== Mus musculus Neutral amino acid transporter A (Slc1a4) ==

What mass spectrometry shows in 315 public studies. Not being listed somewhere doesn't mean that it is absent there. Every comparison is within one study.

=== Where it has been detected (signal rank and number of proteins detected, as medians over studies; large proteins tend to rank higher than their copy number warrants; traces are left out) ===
- hypothalamus  #630 of 5000 (8 studies, middle half 500 to 790)
- hippocampal neurons  #830 of 7300 (2 studies, 820 to 840)
- cultured hippocampal neurons  #680 of 4400 (1 study)
- thalamus  #790 of 5200 (2 studies, 650 to 930)
- hippocampal slice culture  #470 of 1800 (1 study)
- medial forebrain bundle  #470 of 1500 (1 study)
- cerebral microvessels  #590 of 2300 (1 study)
- brainstem  #920 of 5000 (2 studies, 880 to 970)
- mixed forebrain culture  #770 of 3300 (1 study)
- astrocytes  #1100 of 6200 (1 study)
- hippocampal CA pyramidal cell layer  #900 of 3800 (1 study)
- medial prefrontal cortex  #720 of 2400 (1 study)
- ventral mesencephalon  #580 of 1500 (1 study)
- cortex  #890 of 3400 (4 studies, 270 to 1800)
- suprachiasmatic nucleus  #600 of 1500 (1 study)
- hepatoma cells  #1500 of 8600 (1 study)
- forebrain  #1400 of 7600 (1 study)
- primary neurons  #1600 of 9200 (1 study)
- cortico-hippocampal neurons  #1100 of 3800 (1 study)
- cerebral cortex  #1300 of 5000 (13 studies, middle half 1100 to 2100)
- cerebellum  #1400 of 6000 (8 studies, middle half 960 to 1800)
- dentate gyrus granule cell layer  #1200 of 3700 (1 study)
- corpus callosum  #1400 of 5100 (2 studies, 1200 to 1600)
- cortical cultures  #1300 of 4200 (1 study)
- brain  #1400 of 5100 (39 studies, middle half 930 to 1700)
- pancreatic cancer organoids  #1400 of 5100 (1 study)
- cortical astrocytes  #1600 of 6500 (1 study)
- caudate putamen  #790 of 1500 (1 study)
- hippocampus  #1400 of 4300 (39 studies, middle half 1100 to 1700)
- Neuro-2a cells  #1600 of 5200 (4 studies, 1100 to 2400)
- circle of Willis  #1500 of 4000 (1 study)
- prefrontal cortex  #1800 of 5600 (4 studies, 1600 to 2800)
- cancer-associated fibroblasts  #1800 of 5500 (1 study)
- cortical neurons  #1800 of 5500 (7 studies, 800 to 2700)
- Pfa1 embryonic fibroblasts  #1300 of 2800 (1 study)
- ventral tegmental area  #1400 of 3200 (1 study)
- lymph node fibroblastic reticular cells  #1300 of 2800 (1 study)
- KPK cells  #1500 of 3700 (1 study)
- frontal cortex  #1600 of 4200 (1 study)
- striatum  #1900 of 5400 (6 studies, 1200 to 3000)
- NSC-34 cells  #2000 of 6300 (1 study)
- cortical cultures (Mus musculus with Human alphaherpesvirus 1)  #1600 of 4100 (1 study)
- pancreatic cancer cells  #2300 of 7100 (1 study)
- nucleus accumbens  #1600 of 3400 (2 studies, 640 to 2500)
- retina  #2100 of 6100 (5 studies, 810 to 3500)
- olfactory bulb  #1900 of 4800 (2 studies, 1800 to 2000)
- intestinal organoids  #1900 of 4600 (3 studies, 1400 to 2000)
- dorsal root ganglion  #2500 of 7900 (3 studies, 1600 to 3200)
- hippocampal graft (Homo sapiens with Mus musculus)  #2500 of 7600 (1 study)
- Hepa 1-6 cells  #2300 of 6100 (2 studies, 1200 to 3400)
- Paneth cells (Mus musculus with Salmonella enterica)  #2100 of 4600 (1 study)
- calvarial osteoblasts  #2200 of 4800 (1 study)
- spinal cord  #1800 of 3300 (3 studies, 1200 to 2600)
- MH22a cells  #2600 of 6300 (1 study)
- KP-1 cells  #2000 of 3600 (1 study)
- spinal cord stem cell cultures  #2400 of 4900 (1 study)
- NIH-3T3 cells  #2600 of 5700 (5 studies, 2000 to 3300)
- LM3 cells  #2700 of 5800 (1 study)
- proximal colon  #2700 of 5900 (1 study)
- lens  #2000 of 3200 (1 study)
- embryonic fibroblasts  #2800 of 6400 (15 studies, middle half 2200 to 3600)
- LLC cells  #2600 of 5500 (1 study)
- fibroblasts  #2900 of 6400 (2 studies, 2800 to 3000)
- BMA3.1A7 cells  #2700 of 5500 (1 study)
- C2C12 cells  #3100 of 7200 (1 study)
- NCU10K cells  #2200 of 3600 (1 study)
- Ba/F3 cells  #2800 of 5700 (1 study)
- cortical neurons (Mus musculus with West Nile virus)  #2600 of 4800 (1 study)
- colon  #3400 of 8200 (4 studies, 1800 to 4100)
- pancreas  #3200 of 7400 (2 studies, 3200 to 3300)
- Paneth cells  #2500 of 4600 (1 study)
- brain endothelial cells  #2800 of 5500 (3 studies, 1900 to 3400)
- colon epithelium (Mus musculus with Citrobacter rodentium)  #3100 of 6300 (1 study)
- midbrain  #2800 of 5100 (1 study)
- lung  #3200 of 6800 (8 studies, middle half 2400 to 3800)
- Pfa1 cells  #2500 of 4100 (1 study)
- colon epithelial cells  #3000 of 5800 (4 studies, 2100 to 4700)
- ML-1 cells  #3300 of 7000 (1 study)
- E0771 cells  #3200 of 6000 (1 study)
- neural retina  #3200 of 6200 (2 studies, 2100 to 4400)
- cortical GFP-negative cells  #2800 of 4700 (1 study)
- tendon  #2500 of 3600 (1 study)
- CLU177 cells  #2700 of 4100 (1 study)
- posterior presomitic mesoderm  #3600 of 7400 (1 study)
- lung fibroblasts  #3700 of 7100 (1 study)
- tenocytes  #3400 of 6200 (1 study)
- intestinal epithelial cells  #3700 of 7300 (1 study)
- liver  #3500 of 6000 (9 studies, middle half 2400 to 4100)
- B16 cells  #3400 of 5600 (1 study)
- cardiac outflow tract  #3600 of 6200 (1 study)
- anterior presomitic mesoderm  #4000 of 7500 (1 study)
- B16-F10 cells  #4000 of 7400 (1 study)
- CD8+ T cells  #4200 of 7700 (2 studies, 3800 to 4500)
- muscle stem cells  #3900 of 6900 (1 study)
- large intestine  #4100 of 7300 (1 study)
- embryonic stem cells  #3900 of 6400 (8 studies, middle half 2900 to 4200)
- pericytes  #3500 of 5000 (1 study)
- podocytes  #4200 of 7400 (1 study)
- embryo head  #4300 of 7400 (1 study)
- kidney  #4400 of 7400 (3 studies, 4100 to 4600)
- hepatocytes  #4400 of 7700 (2 studies, 3600 to 5300)
- gastruloids  #3800 of 5500 (1 study)
- distal colon  #3900 of 6000 (1 study)
- RAW264.7 cells  #4100 of 6200 (1 study)
- N9 microglia  #4200 of 6300 (1 study)
- somites  #4600 of 7500 (1 study)
- jejunum  #4800 of 7600 (2 studies, 2800 to 6800)
- subcutaneous adipose tissue  #5600 of 8700 (1 study)
- visceral adipose tissue  #5700 of 8700 (1 study)
- thymus  #5400 of 8000 (1 study)

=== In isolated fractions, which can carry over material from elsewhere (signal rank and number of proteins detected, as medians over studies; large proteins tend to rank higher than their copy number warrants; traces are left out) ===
- M1 myeloid leukemia cells, cell surface  #20 of 800 (1 study)
- embryonic stem cells, cell surface  #160 of 1000 (1 study)
- E0771 LM2 cells, plasma membrane  #340 of 3300 (1 study)
- TKE2 cells, extracellular vesicles  #220 of 1200 (1 study)
- brain, synaptic vesicles  #410 of 3100 (1 study)
- brain, membranes  #460 of 3900 (3 studies, 440 to 750)
- B16-F10 cells, extracellular vesicles  #330 of 1500 (1 study)
- MC3T3-E1 cells, matrix vesicles  #360 of 1600 (1 study)
- brain, extracellular vesicles  #420 of 2100 (3 studies, 280 to 600)
- hippocampus, autophagic vesicles  #410 of 1800 (1 study)
- T-cell blasts, exosomes  #580 of 3500 (1 study)
- hippocampus, synaptosomes  #640 of 3900 (4 studies, 450 to 950)
- striatum, synaptosomes  #920 of 7800 (1 study)
- B16-F1 cells, extracellular vesicles  #430 of 1500 (1 study)
- cerebral cortex, synaptosomes  #910 of 6400 (2 studies, 760 to 1100)
- B16-F1R2 cells, extracellular vesicles  #440 of 1500 (1 study)
- inferior colliculus, synaptosome-enriched P2 fraction  #780 of 4700 (1 study)
- T-cell blasts, T-cell immunological synaptosomes  #660 of 3300 (1 study)
- striatum, synaptic membranes  #640 of 2700 (2 studies, 520 to 760)
- forebrain, integral membranes  #560 of 1900 (1 study)
- brain, mitochondria  #550 of 1900 (1 study)
- hippocampus, P2 membrane fraction  #720 of 2900 (1 study)
- frontal cortex, synaptosomes  #780 of 3100 (1 study)
- cortical neuron soma, soma  #1300 of 5800 (1 study)
- cerebral cortex, synaptoneurosomes  #1300 of 5500 (2 studies, 580 to 1900)
- dermal microvascular endothelial cells, extracellular vesicles  #980 of 3300 (1 study)
- cerebral cortex, cytosol  #1600 of 8200 (1 study)
- brain microvessels, microvascular fragments  #1700 of 9100 (1 study)
- brain endothelial cells, extracellular vesicles  #1300 of 4900 (1 study)
- hippocampus, cytosol  #1900 of 7800 (1 study)

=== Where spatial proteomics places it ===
- plasma membrane  cortical neurons, E14TG2a cells

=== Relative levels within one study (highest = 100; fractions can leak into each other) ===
- brain 100, kidney 15, liver 11
- brain 100, kidney 23, liver 20
- brain 100, lung 38, large intestine 34
- dorsal spinal cord 100, dorsal root ganglion 45, paw skin 10
- fractions of neural stem cells: whole 100, nucleus 95, cytosol 43
- posterior presomitic mesoderm 100, anterior presomitic mesoderm 73, somites 50
- fractions of 4T1 cells: motile vesicles 100, small extracellular vesicles 82, large extracellular vesicles 53, 2800 g pellet 50, down to blebbisomes 21

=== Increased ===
- high-fat diet vs normal chow diet — aorta arch of adult male Ldlr-/- mice — 1.8-fold (n=5)
- MYCi361 vs untreated, both activated — primary B cells from mouse lymph nodes — 3.9-fold (n=3)
- activated vs naive — primary B cells from mouse lymph nodes — quantified only in Activated control (n=3)
- TLR9 ligand added vs none, in wild-type B cells stimulated with anti-IgM and anti-CD40 — splenic CD23+ B cells from mice, purified and stimulated in vitro — 2.3-fold (n=4)
- TLR9 ligand added vs none, in Rock1 knockout B cells stimulated with anti-IgM and anti-CD40 — splenic CD23+ B cells from mice, purified and stimulated in vitro — 2.2-fold (n=4)
- anti-IgM + anti-CD40 (40 h) vs naive — B cells purified from lymph nodes of adult C57BL/6 mice — quantified only in IgM + CD40 (n=3)
- anti-IgM + anti-CD40 + IL-4 (40 h) vs naive — B cells purified from lymph nodes of adult C57BL/6 mice — quantified only in IgM + CD40 + IL-4 (n=3)
- amyloid plaques of APPPS1-21 mice vs regions of non-transgenic littermates — laser-microdissected brain tissue regions of mice — 2.4-fold (n=6)
- Mtch2 siRNA knockdown vs control siRNA — mitochondria isolated from immortalized mouse brown adipocytes differentiated in culture — 2-fold (n=4)
- Igf2 GGCT motif deletion vs wild type — C2C12 mouse myoblast cell lysates — 2.1-fold
- T-cadherin siRNA vs control siRNA — C2C12 mouse myotubes — 1.6-fold (n=4)
- EGF + bFGF vs bFGF alone (10-day culture) — astrocytes cultured from postnatal cerebral cortex of C57BL/6J mice — 2.1-fold (n=4)
- CYLD-deficient vs wild-type, day 3 of reprogramming — mouse embryonic fibroblasts and early iPSC colonies during reprogramming with Yamanaka factors — 1.5-fold (n=3)
- LB100 vs control shRNA without drug, both after 3 h telomere uncapping at 37 °C — TRF2ts Trf2-/-;p53-/- mouse embryonic fibroblasts — 1.9-fold (n=3)
- 72 h of epiblast-like cell induction vs untreated — mouse embryonic stem cells (E14TG2a) differentiated towards epiblast-like cells — 3.8-fold (n=4)
- 2i + LIF medium vs serum + LIF medium — 46C mouse embryonic stem cells — 1.8-fold (n=2)
- Elp3 knockout vs control, both DMSO — mouse EPP2 pancreatic cancer cells with doxycycline-induced Cas9 — 1.6-fold (n=5)
- Ctu1 knockout vs control, both with 50 nM rapamycin — mouse EPP2 pancreatic cancer cells with doxycycline-induced Cas9 — 1.7-fold (n=5)
- Elp3 knockout vs control, both with 50 nM rapamycin — mouse EPP2 pancreatic cancer cells with doxycycline-induced Cas9 — 1.9-fold (n=5)
- 96 h vs 0 h — mouse embryonic stem cell-derived gastruloids — 1.6-fold (n=3)
- 120 h vs 0 h — mouse embryonic stem cell-derived gastruloids — 1.8-fold (n=3)
- 6-AN/Cys@ZIF-8 (24 h) vs untreated — mouse Hepa1-6 hepatoma cells — 1.8-fold (n=4)
- LPS (24 h) vs untreated, in wild type cells — immortalized adult-derived mouse microglial (IMG) cells — 2.2-fold (n=3)
- Keap1 knockdown vs wild type — mitochondria-enriched fractions from early-passage intestinal organoids of C57BL/6 mice — 3.2-fold (n=3)
- Mycobacterium tuberculosis infection (MOI 5, 24 h) vs uninfected — J774.2 mouse macrophage cells — 1.6-fold (n=3)
- 4 weeks vs 1 week of age — kidney of C57BL/6J mice — 1.8-fold (n=10)
- Slc33a1 knockout with empty vector vs Slc33a1 cDNA add-back — Slc33a1 knockout KPK mouse lung cancer cells — 1.8-fold (n=3)
- CGI-58 ASO vs control ASO, both on CDAHFD — liver of mice fed a choline-deficient, L-amino acid-defined, high-fat diet — 2-fold (n=6)
- liver-specific Lonp1 knockout vs wild type — liver of mice — 10-fold (n=3)
- hepatocyte-specific Atg7 knockout vs control — cytoplasmic fraction of livers from 3-month-old C57BL/6 mice — 30-fold
- hepatocyte Atg7 knockout with p62 S351A vs control — cytoplasmic fraction of livers from 3-month-old C57BL/6 mice — 13-fold
- high-fat diet vs normal chow diet — liver of mice — 1.8-fold (n=8)
- day 21 vs day 7 of osteogenic differentiation — matrix vesicles isolated from extracellular matrix of MC3T3-E1 mouse osteoblast cultures — 1.9-fold (n=3)
- Ndufs4 knockout vs non-targeting control — allograft tumors of mouse melanoma cells grown in C57BL/6 mice — 1.4-fold (n=4)
- tirapazamine-resistant subline (kept in 5 µM tirapazamine) vs parental line — mouse MH22a hepatoma cells — 2.8-fold (n=3)
- anoxia vs normoxia, both in soft collagen matrix — NIH 3T3 mouse fibroblasts embedded in 3D collagen type I matrices — 3.5-fold (n=3)
- fluvastatin pre-treatment vs none, both LPS + IL-4 in normal medium — splenic B cells from adult C57BL/6J mice — 2.9-fold (n=4)

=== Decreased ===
- rapamycin vs no rapamycin, both with anti-IgM + anti-CD40 + IL-4 — primary B cells from mouse lymph nodes, activated in culture — 7.1-fold (n=3)
- C. rodentium-attached vs non-attached cells, wild-type infection at 6 dpi — EpCAM+ colonic epithelial cells sorted from distal colon of C57BL/6 mice — 2.6-fold (n=3)
- C. rodentium-attached vs non-attached cells, CRM12 infection at 6 dpi — EpCAM+ colonic epithelial cells sorted from distal colon of C57BL/6 mice — 1.7-fold (n=3)
- day 3 vs day 0 of reprogramming, wild-type — mouse embryonic fibroblasts and early iPSC colonies during reprogramming with Yamanaka factors — 2-fold (n=3)
- 24 h of epiblast-like cell induction vs untreated — mouse embryonic stem cells (E14TG2a) differentiated towards epiblast-like cells — 3.5-fold (n=4)
- differentiated enterocyte-like state (Wnt inhibition with IWP-2) vs crypt-like state (Wnt stimulation with CHIR99021) — mini-gut organoids grown from mouse Lgr5+ intestinal stem cells in Matrigel — 12-fold (n=3)
- differentiated (Wnt inhibition, IWP-2) vs crypt-like (Wnt stimulation, CHIR99021) — mini-gut organoids grown in Matrigel from mouse Lgr5+ intestinal stem cells — 12-fold (n=3)
- 4-OHT-induced Cdk8 deletion (Cdk8/19 knockout) vs ethanol vehicle — small intestinal organoids from VillinCreER T2 Cdk8 flox/flox Cdk19 knockout mice — 1.8-fold (n=3)
- 4 weeks vs 1 week of age — liver of C57BL/6J mice — 5.4-fold (n=10)
- Suox knockout vs wild type — liver of mice — 2-fold (n=5)
- p62 S351A knock-in vs p62 wild type, both with hepatocyte Atg7 knockout — cytoplasmic fraction of livers from 3-month-old C57BL/6 mice — 4-fold
- p62 T352A knock-in vs p62 wild type, both with hepatocyte Atg7 knockout — cytoplasmic fraction of livers from 3-month-old C57BL/6 mice — 22-fold
- treadmill exercise training vs sedentary, both on a high-fat diet — liver of mice — 2.1-fold (n=8)
- GCN2iB vs DMSO, in normal arginine medium — mouse MBEC4 brain microvascular endothelial cells — 2.2-fold (n=3)
- GCN2iB vs DMSO, in low arginine medium — mouse MBEC4 brain microvascular endothelial cells — 2.1-fold (n=3)
- cycloheximide vs control — mouse NIH/3T3 fibroblasts — 1.6-fold (n=4)
- cerulein-induced acute pancreatitis vs sham — pancreas of mice — 1.5-fold (n=6)
- treated vs untreated — proximal colon of mice — 1.9-fold (n=8)
- IFN-γ and LPS (24 h) vs untreated — mouse RAW264.7 macrophage cell line — 2.1-fold (n=3, technical repeats)
- 4 weeks vs 1 week of age — spleen of C57BL/6J mice — 5.8-fold (n=10)

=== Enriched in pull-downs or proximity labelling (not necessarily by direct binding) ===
- astrocyte TurboID endfoot pull-down vs tdTomato control pull-down, both PBS-injected — streptavidin pull-downs of biotinylated proteins from isolated cortical blood vessels of adult mice with astrocyte-specific AAV expression — 3-fold (n=3)
- Nb381-DBF (GRID2-targeted) vs MBF-COOH photosensitizer — biotin-labeled proteins enriched from mouse cerebellum after in vivo photo-proximity labeling with labeling reagent 2 — 2.5-fold (n=2)

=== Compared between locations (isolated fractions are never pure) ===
- big EVs vs small EVs — Mus musculus 4T1 cells — quantified only in small EVs (n=3)
- MoVes vs large EVs — extracellular vesicles from mouse 4T1 breast cancer cells — 1.5-fold higher (n=3)
- brain capillary fraction vs whole brain lysate — Mus musculus — 1.8-fold higher (n=4)
- isolated brain endothelial cells vs full brain tissue — Mus musculus — 3.7-fold lower (n=4)
- dorsal spinal cord vs dorsal root ganglia — Mus musculus — 2.2-fold higher (n=6)
- BFP-positive vs reporter-negative cells — FACS-sorted cells from mouse embryonic stem cell-derived gastruloids — 4.1-fold lower (n=3)
- RFP-positive vs reporter-negative cells — FACS-sorted cells from mouse embryonic stem cell-derived gastruloids — 1.8-fold lower (n=3)
- kidney vs brain — Mus musculus — 6.7-fold lower (n=2)
- kidney vs brain — Mus musculus — 4.4-fold lower (n=2)
- liver vs brain — Mus musculus — 9.3-fold lower (n=2)
- liver vs brain — Mus musculus — 5.2-fold lower (n=2)
- nucleus vs cytosol — mouse neural stem cells — 2.1-fold higher (n=4)
- TIS vs parental cell lysate — Mus musculus T-cell blasts — 20-fold higher (n=3)
- exosomes vs parental cell lysate — Mus musculus T-cell blasts — 36-fold higher (n=3)
- TIS vs parental cell lysate — Mus musculus T-cell blasts — 46-fold higher (n=3)
- exosomes vs parental cell lysate — Mus musculus T-cell blasts — 40-fold higher (n=3)

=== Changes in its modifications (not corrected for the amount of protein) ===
- S4 phosphorylation (O35874): HBSS starvation (1 h) vs fed DMEM, in ULK1-re-expressing cells — ULK1/ULK2 double knockout mouse embryonic fibroblasts — 4.1-fold higher (n=5)
- S4 phosphorylation (O35874): human ULK1 re-expression vs vector control, both starved in HBSS — ULK1/ULK2 double knockout mouse embryonic fibroblasts — 26-fold higher (n=5)
- S502 phosphorylation (O35874): HBSS starvation (1 h) vs fed DMEM, in ULK1-re-expressing cells — ULK1/ULK2 double knockout mouse embryonic fibroblasts — 2.3-fold higher (n=5)
- S507 phosphorylation (O35874): HBSS starvation (1 h) vs fed DMEM, in ULK1-re-expressing cells — ULK1/ULK2 double knockout mouse embryonic fibroblasts — 2.1-fold higher (n=5)
- S507 phosphorylation (O35874): 32 °C vs 37 °C, both in 350 mOsm/l medium — quiescent primary lung fibroblasts from mice, grown to confluence in culture — 1.7-fold higher (n=2)
- S507 phosphorylation (O35874): Fgfr2 lacking exon 18 overexpression vs GFP — mouse NMuMG mammary epithelial cells stably expressing the indicated construct — 1.6-fold higher (n=4)
- S507 phosphorylation (O35874): Fgfr2 lacking exon 18 vs full-length Fgfr2 — mouse NMuMG mammary epithelial cells stably expressing the indicated construct — quantified only in Fgfr2-dE18 (n=4)
- S527 phosphorylation (O35874): HBSS starvation (1 h) vs fed DMEM, in ULK1-re-expressing cells — ULK1/ULK2 double knockout mouse embryonic fibroblasts — 3-fold higher (n=5)
- Y10 phosphotyrosine (O35874): Fgfr2 lacking exon 18 vs full-length Fgfr2 — mouse NMuMG mammary epithelial cells stably expressing the indicated construct — 2.1-fold higher (n=3)